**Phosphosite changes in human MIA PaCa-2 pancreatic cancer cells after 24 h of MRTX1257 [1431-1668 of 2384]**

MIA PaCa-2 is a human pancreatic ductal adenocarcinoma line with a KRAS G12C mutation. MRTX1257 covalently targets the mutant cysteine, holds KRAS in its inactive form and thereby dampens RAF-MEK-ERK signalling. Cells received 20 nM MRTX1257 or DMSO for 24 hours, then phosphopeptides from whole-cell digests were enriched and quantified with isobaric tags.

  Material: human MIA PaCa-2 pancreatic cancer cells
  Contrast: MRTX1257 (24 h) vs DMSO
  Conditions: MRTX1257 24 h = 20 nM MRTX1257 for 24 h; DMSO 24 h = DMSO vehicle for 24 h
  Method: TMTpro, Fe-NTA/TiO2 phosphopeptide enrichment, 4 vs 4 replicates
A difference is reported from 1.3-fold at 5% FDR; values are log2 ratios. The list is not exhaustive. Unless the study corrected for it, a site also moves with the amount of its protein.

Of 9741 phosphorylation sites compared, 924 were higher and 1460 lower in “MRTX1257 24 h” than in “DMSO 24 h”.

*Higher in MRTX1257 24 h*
gene name,site,accession,protein,log2 fold change,replicates agreeing,q
ISCU,S29,Q9H1K1,Iron-sulfur cluster assembly enzyme ISCU,+0.5,4/4,0.007
VPS9D1,S116,Q9Y2B5,VPS9 domain-containing protein 1,+0.5,4/4,0.006
CTR9,S1085,Q6PD62,RNA polymerase-associated protein CTR9 homolog,+0.5,4/4,0.005
RGL3,S512,Q3MIN7,Ral guanine nucleotide dissociation stimulator-like 3,+0.5,4/4,0.02
RETREG3,S320,Q86VR2,Reticulophagy regulator 3,+0.5,4/4,0.02
PKP3,Y176,Q9Y446,Plakophilin-3,+0.5,4/4,0.01
PCF11,T1530,O94913,Pre-mRNA cleavage complex 2 protein Pcf11,+0.5,4/4,0.003
LIN37,S135,Q96GY3,Protein lin-37 homolog,+0.5,4/4,0.006
PTPN11,Y62,Q06124,Tyrosine-protein phosphatase non-receptor type 11,+0.5,4/4,0.009
NOL9,S487,Q5SY16,Polynucleotide 5'-hydroxyl-kinase NOL9,+0.5,4/4,0.004
BLTP3A,S928,Q6BDS2,Bridge-like lipid transfer protein family member 3A,+0.5,4/4,0.02
LRRFIP1,S768,Q32MZ4,Leucine-rich repeat flightless-interacting protein 1,+0.5,4/4,0.009
GAPVD1,S902,Q14C86,GTPase-activating protein and VPS9 domain-containing protein 1,+0.5,4/4,0.005
MAP1A,S2022,P78559,Microtubule-associated protein 1A,+0.5,4/4,0.006
ERCC5,S563,P28715,DNA excision repair protein ERCC-5,+0.5,4/4,0.003
STUB1,S23,Q9UNE7,E3 ubiquitin-protein ligase CHIP,+0.5,4/4,0.03
SLTM,S144,Q9NWH9,SAFB-like transcription modulator,+0.5,4/4,0.009
GAB1,S266,Q13480,GRB2-associated-binding protein 1,+0.5,4/4,0.04
SNRPD2,T12,P62316,Small nuclear ribonucleoprotein Sm D2,+0.5,4/4,0.02
TP53BP1,S993,Q12888,TP53-binding protein 1,+0.5,4/4,0.02
EPS8L2,S480,Q9H6S3,Epidermal growth factor receptor kinase substrate 8-like protein 2,+0.5,4/4,0.03
PABIR1,S276,Q96E09,PPP2R1A-PPP2R2A-interacting phosphatase regulator 1,+0.5,4/4,0.008
NUCKS1,S19,Q9H1E3,Nuclear ubiquitous casein and cyclin-dependent kinase substrate 1,+0.5,4/4,0.02
SENP3,S181,Q9H4L4,Sentrin-specific protease 3,+0.5,4/4,0.02
DYNC1I2,S104,Q13409,Cytoplasmic dynein 1 intermediate chain 2,+0.5,4/4,0.02
PI4KA,S257,P42356,Phosphatidylinositol 4-kinase alpha,+0.5,4/4,0.01
ABLIM1,S452,O14639,Actin-binding LIM protein 1,+0.5,4/4,0.007
EPB41L1,S546,Q9H4G0,Band 4.1-like protein 1,+0.5,4/4,0.009
WASF2,T129,Q9Y6W5,Actin-binding protein WASF2,+0.5,4/4,0.03
NSUN2,S593,Q08J23,RNA cytosine C(5)-methyltransferase NSUN2,+0.5,4/4,0.05
FTH1,S183,P02794,Ferritin heavy chain,+0.5,4/4,0.02
PRKDC,S4026,P78527,DNA-dependent protein kinase catalytic subunit,+0.5,4/4,0.03
ARHGAP12,S617,Q8IWW6,Rho GTPase-activating protein 12,+0.5,4/4,0.03
SEC16A,S2271,O15027,Protein transport protein Sec16A,+0.5,4/4,0.009
SNX16,S286,P57768,Sorting nexin-16,+0.5,4/4,0.006
SNCG,S124,O76070,Gamma-synuclein,+0.5,4/4,0.03
ZBTB5,S371,O15062,Zinc finger and BTB domain-containing protein 5,+0.5,4/4,0.008
NDRG1,T366,Q92597,Protein NDRG1,+0.5,4/4,0.03
MAPKBP1,S1263,O60336,Mitogen-activated protein kinase-binding protein 1,+0.5,4/4,0.05
SET,S63,Q01105,Protein SET,+0.5,4/4,0.008
CHD3,S713,Q12873,Chromodomain-helicase-DNA-binding protein 3,+0.5,4/4,0.006
FKBP15,S1161,Q5T1M5,FK506-binding protein 15,+0.5,4/4,0.002
CHAMP1,S427,Q96JM3,Chromosome alignment-maintaining phosphoprotein 1,+0.5,4/4,0.002
CTNNBL1,S545,Q8WYA6,Beta-catenin-like protein 1,+0.5,4/4,0.01
SYNE2,S2781,Q8WXH0,Nesprin-2,+0.5,4/4,0.04
BCLAF1,S648,Q9NYF8,Bcl-2-associated transcription factor 1,+0.5,4/4,0.006
HYCC1,S453,Q9BYI3,Hyccin,+0.5,4/4,0.005
CCAR2,S569,Q8N163,Cell cycle and apoptosis regulator protein 2,+0.5,4/4,0.008
CLASRP,S456,Q8N2M8,CLK4-associating serine/arginine rich protein,+0.5,4/4,0.006
SSH3,S653,Q8TE77,Protein phosphatase Slingshot homolog 3,+0.5,4/4,0.04
CLASP2,S370,O75122,CLIP-associating protein 2,+0.4,4/4,0.02
PNPLA2,S404,Q96AD5,Patatin-like phospholipase domain-containing protein 2,+0.4,4/4,0.006
SRRM2,S857,Q9UQ35,Serine/arginine repetitive matrix protein 2,+0.4,4/4,0.02
ARHGAP21,S477,Q5T5U3,Rho GTPase-activating protein 21,+0.4,4/4,0.02
PROSER2,S179,Q86WR7,Proline and serine-rich protein 2,+0.4,4/4,0.006
PPIP5K2,S1172,O43314,Inositol hexakisphosphate and diphosphoinositol-pentakisphosphate kinase 2,+0.4,4/4,0.01
TP53RK,T8,Q96S44,EKC/KEOPS complex subunit TP53RK,+0.4,4/4,0.009
KRI1,S628,Q8N9T8,Protein KRI1 homolog,+0.4,4/4,0.003
PCF11,S1520,O94913,Pre-mRNA cleavage complex 2 protein Pcf11,+0.4,4/4,0.003
HTATSF1,S714,O43719,17S U2 SnRNP complex component HTATSF1,+0.4,4/4,0.002
ARHGEF6,S225,Q15052,Rho guanine nucleotide exchange factor 6,+0.4,4/4,0.03
MON1B,S61,Q7L1V2,Vacuolar fusion protein MON1 homolog B,+0.4,4/4,0.02
RBBP6,S1052,Q7Z6E9,E3 ubiquitin-protein ligase RBBP6,+0.4,4/4,0.01
RPL37,S97,P61927,Large ribosomal subunit protein eL37,+0.4,4/4,0.03
ATF2,S112,P15336,Cyclic AMP-dependent transcription factor ATF-2,+0.4,4/4,0.02
BBX,S649,Q8WY36,HMG box transcription factor BBX,+0.4,4/4,0.004
EIF4G3,S1190,O43432,Eukaryotic translation initiation factor 4 gamma 3,+0.4,4/4,0.02
CARS1,S307,P49589,"Cysteine--tRNA ligase, cytoplasmic",+0.4,4/4,0.008
CDC42BPB,S1690,Q9Y5S2,Serine/threonine-protein kinase MRCK beta,+0.4,4/4,0.01
BABAM1,S49,Q9NWV8,BRISC and BRCA1-A complex member 1,+0.4,4/4,0.006
HDAC7,S487,Q8WUI4,Histone deacetylase 7,+0.4,4/4,0.01
ERC1,T1046,Q8IUD2,ELKS/Rab6-interacting/CAST family member 1,+0.4,4/4,0.02
BUD13,T135,Q9BRD0,BUD13 homolog,+0.4,4/4,0.005
CAMK2D,T337,Q13557,Calcium/calmodulin-dependent protein kinase type II subunit delta,+0.4,4/4,0.01
CROCC,S1451,Q5TZA2,Rootletin,+0.4,4/4,0.003
MAPKBP1,S761,O60336,Mitogen-activated protein kinase-binding protein 1,+0.4,4/4,0.01
IRS1,T453,P35568,Insulin receptor substrate 1,+0.4,4/4,0.02
KDM3A,S445,Q9Y4C1,Lysine-specific demethylase 3A,+0.4,4/4,0.007
ASMTL,S228,O95671,Probable bifunctional dTTP/UTP pyrophosphatase/methyltransferase protein,+0.4,4/4,0.02
NUP88,S35,Q99567,Nuclear pore complex protein Nup88,+0.4,4/4,0.01
SRRM2,S351,Q9UQ35,Serine/arginine repetitive matrix protein 2,+0.4,4/4,0.01
RERE,T658,Q9P2R6,Arginine-glutamic acid dipeptide repeats protein,+0.4,4/4,0.007
TP53BP1,S1114,Q12888,TP53-binding protein 1,+0.4,4/4,0.002
NEK1,S1052,Q96PY6,Serine/threonine-protein kinase Nek1,+0.4,4/4,0.005
GTF2I,S674,P78347,General transcription factor II-I,+0.4,4/4,0.01
FAM169A,S447,Q9Y6X4,Soluble lamin-associated protein of 75 kDa,+0.4,4/4,0.008
CAMSAP2,S1311,Q08AD1,Calmodulin-regulated spectrin-associated protein 2,+0.4,4/4,0.04
MTMR2,S631,Q13614,"Phosphatidylinositol-3,5-bisphosphate 3-phosphatase MTMR2",+0.4,4/4,0.02
DOCK7,S929,Q96N67,Dedicator of cytokinesis protein 7,+0.4,4/4,0.009
ERCC5,S341,P28715,DNA excision repair protein ERCC-5,+0.4,4/4,0.003
SRRM2,S1984,Q9UQ35,Serine/arginine repetitive matrix protein 2,+0.4,4/4,0.008
ACSS2,S30,Q9NR19,"Acetyl-coenzyme A synthetase, cytoplasmic",+0.4,4/4,0.005
RRP8,S104,O43159,Ribosomal RNA-processing protein 8,+0.4,4/4,0.01
CRIP2,S115,P52943,Cysteine-rich protein 2,+0.4,4/4,0.03
RBM12B,S280,Q8IXT5,RNA-binding protein 12B,+0.4,4/4,0.005
MPRIP,S993,Q6WCQ1,Myosin phosphatase Rho-interacting protein,+0.4,4/4,0.009
KHSRP,T100,Q92945,Far upstream element-binding protein 2,+0.4,4/4,0.02
CLIP2,S207,Q9UDT6,CAP-Gly domain-containing linker protein 2,+0.4,4/4,0.02
CLIC1,S156,O00299,Chloride intracellular channel protein 1,+0.4,4/4,0.02
PRKAB2,S108,O43741,5'-AMP-activated protein kinase subunit beta-2,+0.4,4/4,0.04
BOD1L1,S868,Q8NFC6,Biorientation of chromosomes in cell division protein 1-like 1,+0.4,4/4,0.02
SRRM2,S1257,Q9UQ35,Serine/arginine repetitive matrix protein 2,+0.4,4/4,0.04
YBX1,S174,P67809,Y-box-binding protein 1,+0.4,4/4,0.04
TRAPPC12,S184,Q8WVT3,Trafficking protein particle complex subunit 12,+0.4,4/4,0.03
RPA1,S38,P27694,Replication protein A 70 kDa DNA-binding subunit,+0.4,4/4,0.01
ZNF318,S59,Q5VUA4,Zinc finger protein 318,+0.4,4/4,0.04
TRA2B,T33,P62995,Transformer-2 protein homolog beta,+0.4,4/4,0.02
DOCK7,S1432,Q96N67,Dedicator of cytokinesis protein 7,+0.4,4/4,0.01
IRS1,S3,P35568,Insulin receptor substrate 1,+0.4,4/4,0.009
GCFC2,S180,P16383,Intron Large complex component GCFC2,+0.4,4/4,0.01
APPL1,S401,Q9UKG1,DCC-interacting protein 13-alpha,+0.4,4/4,0.003
ARL14EP,S183,Q8N8R7,ARL14 effector protein,+0.4,4/4,0.02
SSBP3,S347,Q9BWW4,Single-stranded DNA-binding protein 3,+0.4,4/4,0.005
CREB1,S326,P16220,Cyclic AMP-responsive element-binding protein 1,+0.4,4/4,0.04
STIM1,S660,Q13586,Stromal interaction molecule 1,+0.4,4/4,0.03
BCL9,T115,O00512,B-cell CLL/lymphoma 9 protein,+0.4,4/4,0.002
ACO2,S559,Q99798,"Aconitate hydratase, mitochondrial",+0.4,4/4,0.01
ARHGEF17,S420,Q96PE2,Rho guanine nucleotide exchange factor 17,+0.4,4/4,0.04
FKBP15,S1164,Q5T1M5,FK506-binding protein 15,+0.4,4/4,0.007

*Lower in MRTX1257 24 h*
gene,residue,accession,protein name,log2 fold change,replicates agreeing,q
MADD,S1270,Q8WXG6,MAP kinase-activating death domain protein,-0.7,4/4,0.002
ZC2HC1A,S179,Q96GY0,Zinc finger C2HC domain-containing protein 1A,-0.7,4/4,0.01
PPP2R5E,T7,Q16537,Serine/threonine-protein phosphatase 2A 56 kDa regulatory subunit epsilon isoform,-0.7,4/4,0.004
NOL8,S1099,Q76FK4,Nucleolar protein 8,-0.7,4/4,0.002
ERRFI1,S276,Q9UJM3,ERBB receptor feedback inhibitor 1,-0.7,4/4,0.001
TP53BP1,S975,Q12888,TP53-binding protein 1,-0.7,4/4,0.02
AKAP11,S448,Q9UKA4,A-kinase anchor protein 11,-0.7,4/4,0.003
SERBP1,S197,Q8NC51,SERPINE1 mRNA-binding protein 1,-0.7,4/4,0.002
CFAP97,S488,Q9P2B7,Cilia- and flagella-associated protein 97,-0.7,4/4,0.004
KIF20A,S867,O95235,Kinesin-like protein KIF20A,-0.7,4/4,0.02
TTC1,S67,Q99614,Tetratricopeptide repeat protein 1,-0.7,4/4,0.006
AKAP10,S52,O43572,"A-kinase anchor protein 10, mitochondrial",-0.7,4/4,0.002
RBM15,S765,Q96T37,RNA-binding protein 15,-0.7,4/4,0.01
ZNF217,S848,O75362,Zinc finger protein 217,-0.7,4/4,0.001
HNRNPC,S240,P07910,Heterogeneous nuclear ribonucleoproteins C1/C2,-0.7,4/4,0.006
TRIM33,S1119,Q9UPN9,E3 ubiquitin-protein ligase TRIM33,-0.7,4/4,0.002
LBR,S97,Q14739,Delta(14)-sterol reductase LBR,-0.7,4/4,0.003
WDR43,S431,Q15061,WD repeat-containing protein 43,-0.7,4/4,0.008
SLC19A1,S225,P41440,Reduced folate transporter,-0.7,4/4,0.0007
ERF,S21,P50548,ETS domain-containing transcription factor ERF,-0.7,4/4,0.009
NUP107,S11,P57740,Nuclear pore complex protein Nup107,-0.7,4/4,0.006
PACS1,S495,Q6VY07,Phosphofurin acidic cluster sorting protein 1,-0.7,4/4,0.002
KIAA0930,T293,Q6ICG6,Uncharacterized protein KIAA0930,-0.7,4/4,0.04
ABCF1,T21,Q8NE71,ATP-binding cassette sub-family F member 1,-0.7,4/4,0.001
MDC1,T1800,Q14676,Mediator of DNA damage checkpoint protein 1,-0.7,4/4,0.002
TRIP12,S1030,Q14669,E3 ubiquitin-protein ligase TRIP12,-0.7,4/4,0.001
INCENP,S275,Q9NQS7,Inner centromere protein,-0.7,4/4,0.002
MKI67,S1815,P46013,Proliferation marker protein Ki-67,-0.7,4/4,0.005
CHAMP1,S405,Q96JM3,Chromosome alignment-maintaining phosphoprotein 1,-0.7,4/4,0.002
MAP4,T585,P27816,Microtubule-associated protein 4,-0.7,4/4,0.005
TACC1,T504,O75410,Transforming acidic coiled-coil-containing protein 1,-0.7,4/4,0.02
KNOP1,S387,Q1ED39,Lysine-rich nucleolar protein 1,-0.7,4/4,0.0006
ZC3H13,S993,Q5T200,Zinc finger CCCH domain-containing protein 13,-0.7,4/4,0.001
PRPF3,T172,O43395,U4/U6 small nuclear ribonucleoprotein Prp3,-0.7,4/4,0.008
MICAL3,T1291,Q7RTP6,[F-actin]-monooxygenase MICAL3,-0.7,4/4,0.002
AKAP11,T981,Q9UKA4,A-kinase anchor protein 11,-0.7,4/4,0.005
PSIP1,T141,O75475,PC4 and SFRS1-interacting protein,-0.7,4/4,0.006
SPEN,S1983,Q96T58,Msx2-interacting protein,-0.7,4/4,0.003
MTDH,T143,Q86UE4,Protein LYRIC,-0.7,4/4,0.002
GTSE1,S262,Q9NYZ3,G2 and S phase-expressed protein 1,-0.7,4/4,0.0006
JPT2,T76,Q9H910,Jupiter microtubule associated homolog 2,-0.7,4/4,0.001
PRC1,S513,O43663,Protein regulator of cytokinesis 1,-0.7,4/4,0.002
TBC1D4,S588,O60343,TBC1 domain family member 4,-0.7,4/4,0.001
PLEC,S1435,Q15149,Plectin,-0.7,4/4,0.001
PSRC1,S70,Q6PGN9,Proline/serine-rich coiled-coil protein 1,-0.7,4/4,0.02
CEP76,S83,Q8TAP6,Centrosomal protein of 76 kDa,-0.7,4/4,0.009
MKI67,T2406,P46013,Proliferation marker protein Ki-67,-0.7,4/4,0.007
NOL8,S267,Q76FK4,Nucleolar protein 8,-0.7,4/4,0.001
KDM3B,S289,Q7LBC6,Lysine-specific demethylase 3B,-0.7,4/4,0.002
ZNF106,S1279,Q9H2Y7,Zinc finger protein 106,-0.7,4/4,0.001
PKMYT1,S160,Q99640,Membrane-associated tyrosine- and threonine-specific cdc2-inhibitory kinase,-0.7,4/4,0.006
BCL9L,S987,Q86UU0,B-cell CLL/lymphoma 9-like protein,-0.7,4/4,0.001
SLX9,T34,Q9NSI2,Ribosome biogenesis protein SLX9 homolog,-0.7,4/4,0.0008
ICE1,S1712,Q9Y2F5,Little elongation complex subunit 1,-0.7,4/4,0.02
MKI67,T1797,P46013,Proliferation marker protein Ki-67,-0.7,4/4,0.005
ESCO2,S244,Q56NI9,N-acetyltransferase ESCO2,-0.7,4/4,0.005
MICAL3,S1221,Q7RTP6,[F-actin]-monooxygenase MICAL3,-0.7,4/4,0.005
TONSL,S719,Q96HA7,Tonsoku-like protein,-0.7,4/4,0.007
JADE1,S703,Q6IE81,Protein Jade-1,-0.7,4/4,0.003
RNF168,S481,Q8IYW5,E3 ubiquitin-protein ligase RNF168,-0.7,4/4,0.002
AFAP1,S711,Q8N556,Actin filament-associated protein 1,-0.7,4/4,0.006
PBXIP1,S43,Q96AQ6,Pre-B-cell leukemia transcription factor-interacting protein 1,-0.7,4/4,0.002
RBM15,S741,Q96T37,RNA-binding protein 15,-0.7,4/4,0.002
TASOR2,S384,Q5VWN6,Protein TASOR 2,-0.7,4/4,0.001
WASH6P,S327,Q9NQA3,WAS protein family homolog 6,-0.7,4/4,0.008
CDC20,S41,Q12834,Cell division cycle protein 20 homolog,-0.7,4/4,0.01
ZNF687,S1211,Q8N1G0,Zinc finger protein 687,-0.7,4/4,0.008
TNKS1BP1,S1652,Q9C0C2,182 kDa tankyrase-1-binding protein,-0.7,4/4,0.003
ZNF652,S204,Q9Y2D9,Zinc finger protein 652,-0.7,4/4,0.02
ZNF106,T397,Q9H2Y7,Zinc finger protein 106,-0.7,4/4,0.03
RAB11FIP1,S545,Q6WKZ4,Rab11 family-interacting protein 1,-0.7,4/4,0.004
ZNF106,S400,Q9H2Y7,Zinc finger protein 106,-0.7,4/4,0.03
RLF,S1628,Q13129,Zinc finger protein Rlf,-0.7,4/4,0.04
HNRNPA2B1,S259,P22626,Heterogeneous nuclear ribonucleoproteins A2/B1,-0.7,4/4,0.006
SFSWAP,S743,Q12872,"Splicing factor, suppressor of white-apricot homolog",-0.7,4/4,0.03
PIK3C2A,S259,O00443,Phosphatidylinositol 4-phosphate 3-kinase C2 domain-containing subunit alpha,-0.7,4/4,0.002
TASOR2,S2009,Q5VWN6,Protein TASOR 2,-0.7,4/4,0.002
DLGAP5,S662,Q15398,Disks large-associated protein 5,-0.7,4/4,0.003
NOC2L,S49,Q9Y3T9,Nucleolar complex protein 2 homolog,-0.7,4/4,0.001
HIVEP1,S2682,P15822,Zinc finger protein 40,-0.7,4/4,0.004
TCF20,T1334,Q9UGU0,Transcription factor 20,-0.7,4/4,0.001
SH3PXD2A,S547,Q5TCZ1,SH3 and PX domain-containing protein 2A,-0.7,4/4,0.007
WDHD1,S394,O75717,WD repeat and HMG-box DNA-binding protein 1,-0.7,4/4,0.01
CENPF,S3079,P49454,Centromere protein F,-0.7,4/4,0.02
CDK1,T161,P06493,Cyclin-dependent kinase 1,-0.7,4/4,0.01
WDR62,S32,O43379,WD repeat-containing protein 62,-0.7,4/4,0.008
CEP131,S150,Q9UPN4,Centrosomal protein of 131 kDa,-0.7,4/4,0.01
TFAP4,S124,Q01664,Transcription factor AP-4,-0.7,4/4,0.003
ILF3,S812,Q12906,Interleukin enhancer-binding factor 3,-0.7,4/4,0.02
RPAP1,T321,Q9BWH6,RNA polymerase II-associated protein 1,-0.7,4/4,0.005
OTUD4,S546,Q01804,OTU domain-containing protein 4,-0.7,4/4,0.005
LEMD2,S82,Q8NC56,LEM domain-containing protein 2,-0.7,4/4,0.003
USP14,T235,P54578,Ubiquitin carboxyl-terminal hydrolase 14,-0.7,4/4,0.005
PRPF3,S133,O43395,U4/U6 small nuclear ribonucleoprotein Prp3,-0.7,4/4,0.001
RIOK2,S350,Q9BVS4,Serine/threonine-protein kinase RIO2,-0.7,4/4,0.006
ARFGEF2,T244,Q9Y6D5,Brefeldin A-inhibited guanine nucleotide-exchange protein 2,-0.7,4/4,0.004
LARP4B,S488,Q92615,La-related protein 4B,-0.7,4/4,0.003
ZC3H18,S118,Q86VM9,Zinc finger CCCH domain-containing protein 18,-0.7,4/4,0.01
CPSF1,S756,Q10570,Cleavage and polyadenylation specificity factor subunit 1,-0.7,4/4,0.008
AHNAK,S5552,Q09666,Neuroblast differentiation-associated protein AHNAK,-0.7,4/4,0.02
NBEA,S1321,Q8NFP9,Neurobeachin,-0.7,4/4,0.004
UTP14A,S569,Q9BVJ6,U3 small nucleolar RNA-associated protein 14 homolog A,-0.7,4/4,0.003
PKN1,S562,Q16512,Serine/threonine-protein kinase N1,-0.7,4/4,0.002
SPAG7,S158,O75391,Sperm-associated antigen 7,-0.7,4/4,0.001
FBXO38,S623,Q6PIJ6,F-box only protein 38,-0.7,4/4,0.0008
ATRX,S598,P46100,Transcriptional regulator ATRX,-0.7,4/4,0.005
SKP2,S64,Q13309,S-phase kinase-associated protein 2,-0.7,4/4,0.005
USP36,S546,Q9P275,Ubiquitin carboxyl-terminal hydrolase 36,-0.7,4/4,0.006
CIAPIN1,S183,Q6FI81,Anamorsin,-0.7,4/4,0.002
NUP153,S1463,P49790,Nuclear pore complex protein Nup153,-0.7,4/4,0.006
BCAR1,S639,P56945,Breast cancer anti-estrogen resistance protein 1,-0.7,4/4,0.009
FLYWCH2,S21,Q96CP2,FLYWCH family member 2,-0.6,4/4,0.006
SF3B1,T211,O75533,Splicing factor 3B subunit 1,-0.6,4/4,0.03
FLNA,S1533,P21333,Filamin-A,-0.6,4/4,0.008
TOP2A,S1377,P11388,DNA topoisomerase 2-alpha,-0.6,4/4,0.02
ATRX,S1527,P46100,Transcriptional regulator ATRX,-0.6,4/4,0.006
ZBTB21,S714,Q9ULJ3,Zinc finger and BTB domain-containing protein 21,-0.6,4/4,0.001
MTFR2,S119,Q6P444,Mitochondrial fission regulator 2,-0.6,4/4,0.01
ADAT1,T194,Q9BUB4,tRNA-specific adenosine deaminase 1,-0.6,4/4,0.04